Proteome of human gastric cancer cell lines, pooled across a multiplexed panel (rows 1–220 of 7496)

A panel of human gastric cancer cell lines was grown in culture and their whole-cell proteins were measured by mass spectrometry with TMT10 isobaric labelling, several lines per batch. The abundances here combine all lines and batches, so they describe a typical gastric cancer cell line rather than any single one.

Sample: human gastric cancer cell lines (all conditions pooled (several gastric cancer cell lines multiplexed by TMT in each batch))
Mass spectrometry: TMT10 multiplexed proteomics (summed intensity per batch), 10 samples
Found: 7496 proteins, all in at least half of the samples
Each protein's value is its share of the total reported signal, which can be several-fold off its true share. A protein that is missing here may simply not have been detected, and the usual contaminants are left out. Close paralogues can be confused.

| Gene name | Accession | Description | Share (%) |
| --- | --- | --- | --- |
| KRT8 | P05787 | Keratin, type II cytoskeletal 8 | 4.7 |
| ACTB | P60709 | Actin, cytoplasmic 1 | 2.8 |
| H4C1 | P62805 | Histone H4 | 2.7 |
| KRT18 | P05783 | Keratin, type I cytoskeletal 18 | 2.1 |
| KRT19 | P08727 | Keratin, type I cytoskeletal 19 | 1.5 |
| H2BC26 | Q8N257 | Histone H2B type 3-B | 1.3 |
| EEF1A1/EEF1A1P5 | P68104 | Elongation factor 1-alpha 1 | 1.1 |
| GAPDH | P04406 | Glyceraldehyde-3-phosphate dehydrogenase | 1 |
| HSPD1 | P10809 | 60 kDa heat shock protein, mitochondrial | 0.97 |
| H1-2 | P16403 | Histone H1.2 | 0.96 |
| ENO1 | P06733 | Alpha-enolase | 0.92 |
| PLEC | Q15149 | Plectin | 0.83 |
| HSPA5 | P11021 | Endoplasmic reticulum chaperone BiP | 0.82 |
| AHNAK | Q09666 | Neuroblast differentiation-associated protein AHNAK | 0.8 |
| HSPA8 | P11142 | Heat shock cognate 71 kDa protein | 0.76 |
| H3C15/H3-4/H3C1/… | Q71DI3 | Histone H3.2 | 0.76 |
| ANXA2/ANXA2P2 | P07355 | Annexin A2 | 0.76 |
| PKM | P14618 | Pyruvate kinase PKM | 0.74 |
| VIM | P08670 | Vimentin | 0.7 |
| HSP90AA1 | P07900 | Heat shock protein HSP 90-alpha | 0.7 |
| H2AC25/H2AC7/H2AC4 | Q7L7L0 | Histone H2A type 3 | 0.63 |
| TUBA1C | Q9BQE3 | Tubulin alpha-1C chain | 0.59 |
| NPM1 | P06748 | Nucleophosmin | 0.56 |
| H2AX | P16104 | Histone H2AX | 0.56 |
| HSP90B1 | P14625 | Endoplasmin | 0.55 |
| NCL | P19338 | Nucleolin | 0.54 |
| ACTN4 | O43707 | Alpha-actinin-4 | 0.54 |
| LMNA | P02545 | Prelamin-A/C | 0.53 |
| HNRNPA2B1 | P22626 | Heterogeneous nuclear ribonucleoproteins A2/B1 | 0.52 |
| HSP90AB1 | P08238 | Heat shock protein HSP 90-beta | 0.49 |
| ALDOA | P04075 | Fructose-bisphosphate aldolase A | 0.46 |
| FLNB | O75369 | Filamin-B | 0.45 |
| PPIA | P62937 | Peptidyl-prolyl cis-trans isomerase A | 0.45 |
| TUBB4B | P68371 | Tubulin beta-4B chain | 0.43 |
| MDH2 | P40926 | Malate dehydrogenase, mitochondrial | 0.42 |
| P4HB | P07237 | Protein disulfide-isomerase | 0.41 |
| MYH9 | P35579 | Myosin-9 | 0.41 |
| CALR | P27797 | Calreticulin | 0.4 |
| PDIA3 | P30101 | Protein disulfide-isomerase A3 | 0.39 |
| EEF2 | P13639 | Elongation factor 2 | 0.38 |
| HNRNPU | Q00839 | Heterogeneous nuclear ribonucleoprotein U | 0.37 |
| HSPA9 | P38646 | Stress-70 protein, mitochondrial | 0.36 |
| FLNA | P21333 | Filamin-A | 0.33 |
| S100A6 | P06703 | Protein S100-A6 | 0.31 |
| SPTAN1 | Q13813 | Spectrin alpha chain, non-erythrocytic 1 | 0.31 |
| TPI1 | P60174 | Triosephosphate isomerase | 0.31 |
| PGK1 | P00558 | Phosphoglycerate kinase 1 | 0.31 |
| YWHAZ | P63104 | 14-3-3 protein zeta/delta | 0.3 |
| PRKDC | P78527 | DNA-dependent protein kinase catalytic subunit | 0.3 |
| H1-5 | P16401 | Histone H1.5 | 0.29 |
| CANX | P27824 | Calnexin | 0.28 |
| SLC25A6 | P12236 | ADP/ATP translocase 3 | 0.28 |
| AGR2 | O95994 | Anterior gradient protein 2 homolog | 0.27 |
| PDIA4 | P13667 | Protein disulfide-isomerase A4 | 0.27 |
| KRT7 | P08729 | Keratin, type II cytoskeletal 7 | 0.27 |
| ATP5F1A | P25705 | ATP synthase F(1) complex subunit alpha, mitochondrial | 0.26 |
| ACTC1/ACTG2/ACTA1/… | P68032 | Actin, alpha cardiac muscle 1 | 0.26 |
| CFL1 | P23528 | Cofilin-1 | 0.25 |
| DPYSL5 | Q9BPU6 | Dihydropyrimidinase-related protein 5 | 0.24 |
| YWHAE | P62258 | 14-3-3 protein epsilon | 0.24 |
| HNRNPM | P52272 | Heterogeneous nuclear ribonucleoprotein M | 0.24 |
| HNRNPA1 | P09651 | Heterogeneous nuclear ribonucleoprotein A1 | 0.24 |
| PRDX1 | Q06830 | Peroxiredoxin-1 | 0.24 |
| TRIM28 | Q13263 | Transcription intermediary factor 1-beta | 0.23 |
| CLTC | Q00610 | Clathrin heavy chain 1 | 0.23 |
| LRPPRC | P42704 | Leucine-rich PPR motif-containing protein, mitochondrial | 0.23 |
| EZR | P15311 | Ezrin | 0.22 |
| HNRNPK | P61978 | Heterogeneous nuclear ribonucleoprotein K | 0.22 |
| LDHA | P00338 | L-lactate dehydrogenase A chain | 0.22 |
| HSPE1 | P61604 | 10 kDa heat shock protein, mitochondrial | 0.22 |
| ATP5F1B | P06576 | ATP synthase F(1) complex subunit beta, mitochondrial | 0.21 |
| H2AC21 | Q8IUE6 | Histone H2A type 2-B | 0.21 |
| VCP | P55072 | Transitional endoplasmic reticulum ATPase | 0.21 |
| SPTBN1 | Q01082 | Spectrin beta chain, non-erythrocytic 1 | 0.21 |
| FASN | P49327 | Fatty acid synthase | 0.2 |
| EEF1G | P26641 | Elongation factor 1-gamma | 0.2 |
| HNRNPC | P07910 | Heterogeneous nuclear ribonucleoproteins C1/C2 | 0.2 |
| PFN1 | P07737 | Profilin-1 | 0.2 |
| NME2 | P22392 | Nucleoside diphosphate kinase B | 0.19 |
| HSPA1B/HSPA1A | P0DMV9 | Heat shock 70 kDa protein 1B | 0.19 |
| GSTP1 | P09211 | Glutathione S-transferase P | 0.18 |
| EIF4A1 | P60842 | Eukaryotic initiation factor 4A-I | 0.18 |
| DHX9 | Q08211 | ATP-dependent RNA helicase A | 0.18 |
| TUFM | P49411 | Elongation factor Tu, mitochondrial | 0.18 |
| VDAC1 | P21796 | Non-selective voltage-gated ion channel VDAC1 | 0.17 |
| RPL4 | P36578 | Large ribosomal subunit protein uL4 | 0.17 |
| ATP1A1 | P05023 | Sodium/potassium-transporting ATPase subunit alpha-1 | 0.17 |
| RRBP1 | Q9P2E9 | Ribosome-binding protein 1 | 0.16 |
| DDX5 | P17844 | Probable ATP-dependent RNA helicase DDX5 | 0.16 |
| SFPQ | P23246 | Splicing factor, proline- and glutamine-rich | 0.16 |
| RPS3 | P23396 | Small ribosomal subunit protein uS3 | 0.16 |
| TKT | P29401 | Transketolase | 0.15 |
| TAGLN2 | P37802 | Transgelin-2 | 0.15 |
| IQGAP1 | P46940 | Ras GTPase-activating-like protein IQGAP1 | 0.15 |
| RPS3A | P61247 | Small ribosomal subunit protein eS1 | 0.15 |
| ANXA1 | P04083 | Annexin A1 | 0.15 |
| SERPINH1 | P50454 | Serpin H1 | 0.15 |
| H1-4 | P10412 | Histone H1.4 | 0.15 |
| PPIB | P23284 | Peptidyl-prolyl cis-trans isomerase B | 0.14 |
| RPL3 | P39023 | Large ribosomal subunit protein uL3 | 0.14 |
| NONO | Q15233 | Non-POU domain-containing octamer-binding protein | 0.14 |
| DYNC1H1 | Q14204 | Cytoplasmic dynein 1 heavy chain 1 | 0.14 |
| HNRNPL | P14866 | Heterogeneous nuclear ribonucleoprotein L | 0.14 |
| GANAB | Q14697 | Neutral alpha-glucosidase AB | 0.14 |
| PDIA6 | Q15084 | Protein disulfide-isomerase A6 | 0.14 |
| TPM4 | P67936 | Tropomyosin alpha-4 chain | 0.14 |
| RPS27A | P62979 | Ubiquitin-ribosomal protein eS31 fusion protein | 0.14 |
| HYOU1 | Q9Y4L1 | Hypoxia up-regulated protein 1 | 0.14 |
| HNRNPR | O43390 | Heterogeneous nuclear ribonucleoprotein R | 0.14 |
| HNRNPA3 | P51991 | Heterogeneous nuclear ribonucleoprotein A3 | 0.13 |
| DSP | P15924 | Desmoplakin | 0.13 |
| GOT2 | P00505 | Aspartate aminotransferase, mitochondrial | 0.13 |
| XRCC6 | P12956 | X-ray repair cross-complementing protein 6 | 0.13 |
| STIP1 | P31948 | Stress-induced-phosphoprotein 1 | 0.13 |
| RPL10A | P62906 | Large ribosomal subunit protein uL1 | 0.13 |
| ILF3 | Q12906 | Interleukin enhancer-binding factor 3 | 0.12 |
| HNRNPH1 | P31943 | Heterogeneous nuclear ribonucleoprotein H | 0.12 |
| CCT8 | P50990 | T-complex protein 1 subunit theta | 0.12 |
| RPLP2 | P05387 | Large ribosomal subunit protein P2 | 0.12 |
| EPPK1 | P58107 | Epiplakin | 0.12 |
| CLIC1 | O00299 | Chloride intracellular channel protein 1 | 0.12 |
| DDX39B | Q13838 | Spliceosome RNA helicase DDX39B | 0.12 |
| PTBP1 | P26599 | Polypyrimidine tract-binding protein 1 | 0.12 |
| HMGA1 | P17096 | High mobility group protein HMG-I/HMG-Y | 0.12 |
| RPS2 | P15880 | Small ribosomal subunit protein uS5 | 0.12 |
| RPN1 | P04843 | Dolichyl-diphosphooligosaccharide--protein glycosyltransferase subunit 1 | 0.12 |
| CCT3 | P49368 | T-complex protein 1 subunit gamma | 0.12 |
| RPS4X | P62701 | Small ribosomal subunit protein eS4, X isoform | 0.11 |
| LGALS1 | P09382 | Galectin-1 | 0.11 |
| RPL6 | Q02878 | Large ribosomal subunit protein eL6 | 0.11 |
| UBA1 | P22314 | Ubiquitin-like modifier-activating enzyme 1 | 0.11 |
| LMNB1 | P20700 | Lamin-B1 | 0.11 |
| MYOF | Q9NZM1 | Myoferlin | 0.11 |
| BCAP31 | P51572 | B-cell receptor-associated protein 31 | 0.11 |
| TUBB | P07437 | Tubulin beta chain | 0.11 |
| RPLP0/RPLP0P6 | P05388 | Large ribosomal subunit protein uL10 | 0.11 |
| GPI | P06744 | Glucose-6-phosphate isomerase | 0.11 |
| RPL12 | P30050 | Large ribosomal subunit protein uL11 | 0.11 |
| CCT4 | P50991 | T-complex protein 1 subunit delta | 0.1 |
| PHB2 | Q99623 | Prohibitin-2 | 0.1 |
| HNRNPD | Q14103 | Heterogeneous nuclear ribonucleoprotein D0 | 0.1 |
| HMGB1/HMGB1P1 | P09429 | High mobility group protein B1 | 0.1 |
| HADHA | P40939 | Trifunctional enzyme subunit alpha, mitochondrial | 0.1 |
| AHCY | P23526 | Adenosylhomocysteinase | 0.1 |
| VDAC2 | P45880 | Non-selective voltage-gated ion channel VDAC2 | 0.1 |
| CCT5 | P48643 | T-complex protein 1 subunit epsilon | 0.1 |
| RAN | P62826 | GTP-binding nuclear protein Ran | 0.1 |
| RPSA | P08865 | Small ribosomal subunit protein uS2 | 0.099 |
| DDX21 | Q9NR30 | Nucleolar RNA helicase 2 | 0.099 |
| RPL13 | P26373 | Large ribosomal subunit protein eL13 | 0.098 |
| SYNCRIP | O60506 | Heterogeneous nuclear ribonucleoprotein Q | 0.098 |
| RPL8 | P62917 | Large ribosomal subunit protein uL2 | 0.098 |
| CS | O75390 | Citrate synthase, mitochondrial | 0.097 |
| RPL5 | P46777 | Large ribosomal subunit protein uL18 | 0.097 |
| CCT2 | P78371 | T-complex protein 1 subunit beta | 0.097 |
| ACTN1 | P12814 | Alpha-actinin-1 | 0.097 |
| RPL7 | P18124 | Large ribosomal subunit protein uL30 | 0.096 |
| PARP1 | P09874 | Poly [ADP-ribose] polymerase 1 | 0.096 |
| MATR3 | P43243 | Matrin-3 | 0.095 |
| XRCC5 | P13010 | X-ray repair cross-complementing protein 5 | 0.095 |
| LDHB | P07195 | L-lactate dehydrogenase B chain | 0.094 |
| SERBP1 | Q8NC51 | SERPINE1 mRNA-binding protein 1 | 0.093 |
| RPS9 | P46781 | Small ribosomal subunit protein uS4 | 0.093 |
| ATP2A2 | P16615 | Sarcoplasmic/endoplasmic reticulum calcium ATPase 2 | 0.091 |
| RPS5 | P46782 | Small ribosomal subunit protein uS7 | 0.091 |
| RACK1 | P63244 | Small ribosomal subunit protein RACK1 | 0.09 |
| SLC25A3 | Q00325 | Solute carrier family 25 member 3 | 0.09 |
| CTSD | P07339 | Cathepsin D | 0.09 |
| EIF4G1 | Q04637 | Eukaryotic translation initiation factor 4 gamma 1 | 0.089 |
| NUMA1 | Q14980 | Nuclear mitotic apparatus protein 1 | 0.089 |
| RPS16 | P62249 | Small ribosomal subunit protein uS9 | 0.088 |
| PHB1 | P35232 | Prohibitin 1 | 0.088 |
| TLN1 | Q9Y490 | Talin-1 | 0.088 |
| RPS13 | P62277 | Small ribosomal subunit protein uS15 | 0.088 |
| TFRC | P02786 | Transferrin receptor protein 1 | 0.087 |
| TOP1 | P11387 | DNA topoisomerase 1 | 0.087 |
| PGAP1 | Q75T13 | GPI inositol-deacylase | 0.087 |
| S100A4 | P26447 | Protein S100-A4 | 0.086 |
| RPS11 | P62280 | Small ribosomal subunit protein uS17 | 0.086 |
| RPS25 | P62851 | Small ribosomal subunit protein eS25 | 0.086 |
| TCP1 | P17987 | T-complex protein 1 subunit alpha | 0.085 |
| TXN | P10599 | Thioredoxin | 0.085 |
| PABPC1/PABPC3 | P11940 | Polyadenylate-binding protein 1 | 0.085 |
| RPL7A | P62424 | Large ribosomal subunit protein eL8 | 0.085 |
| SHMT2 | P34897 | Serine hydroxymethyltransferase, mitochondrial | 0.085 |
| VCL | P18206 | Vinculin | 0.085 |
| KHSRP | Q92945 | Far upstream element-binding protein 2 | 0.085 |
| NOLC1 | Q14978 | Nucleolar and coiled-body phosphoprotein 1 | 0.084 |
| EEF1D | P29692 | Elongation factor 1-delta | 0.084 |
| LGALS3 | P17931 | Galectin-3 | 0.084 |
| PCBP2 | Q15366 | Poly(rC)-binding protein 2 | 0.083 |
| EPRS1 | P07814 | Bifunctional glutamate/proline--tRNA ligase | 0.083 |
| EIF5A/EIF5AL1 | P63241 | Eukaryotic translation initiation factor 5A-1 | 0.082 |
| PRDX3 | P30048 | Thioredoxin-dependent peroxide reductase, mitochondrial | 0.082 |
| CCT7 | Q99832 | T-complex protein 1 subunit eta | 0.082 |
| RPS8 | P62241 | Small ribosomal subunit protein eS8 | 0.082 |
| PA2G4 | Q9UQ80 | Proliferation-associated protein 2G4 | 0.082 |
| HSPB1 | P04792 | Heat shock protein beta-1 | 0.081 |
| CD44 | P16070 | CD44 antigen | 0.08 |
| SNRNP200 | O75643 | U5 small nuclear ribonucleoprotein 200 kDa helicase | 0.079 |
| RPL23A | P62750 | Large ribosomal subunit protein uL23 | 0.079 |
| RPS19 | P39019 | Small ribosomal subunit protein eS19 | 0.079 |
| ETFA | P13804 | Electron transfer flavoprotein subunit alpha, mitochondrial | 0.078 |
| SET/SETSIP | Q01105 | Protein SET | 0.078 |
| RPL28 | P46779 | Large ribosomal subunit protein eL28 | 0.078 |
| HSPA4 | P34932 | Heat shock 70 kDa protein 4 | 0.078 |
| PCNA | P12004 | Proliferating cell nuclear antigen | 0.077 |
| EIF3A | Q14152 | Eukaryotic translation initiation factor 3 subunit A | 0.077 |
| IMMT | Q16891 | MICOS complex subunit MIC60 | 0.077 |
| RBMX | P38159 | RNA-binding motif protein, X chromosome | 0.077 |
| RAB1B | Q9H0U4 | Ras-related protein Rab-1B | 0.077 |
| S100A11 | P31949 | Protein S100-A11 | 0.076 |
| ANXA4 | P09525 | Annexin A4 | 0.076 |
| PRDX4 | Q13162 | Peroxiredoxin-4 | 0.076 |
| CCT6A | P40227 | T-complex protein 1 subunit zeta | 0.075 |
| HSPH1 | Q92598 | Heat shock protein 105 kDa | 0.075 |
| PTGES3 | Q15185 | Prostaglandin E synthase 3 | 0.075 |
| RPS6 | P62753 | Small ribosomal subunit protein eS6 | 0.074 |
| RALY | Q9UKM9 | RNA-binding protein Raly | 0.074 |
| PPA1 | Q15181 | Inorganic pyrophosphatase | 0.074 |

Keratin 8 leads the list, with the simple-epithelium keratins 18 and 19 close behind among actin and core histones, as expected for cells derived from gastric adenocarcinoma; glycolytic enzymes and chaperones follow. Vimentin also ranks high, which may reflect lines in the panel with mesenchymal features, since the pooled values average over all of them.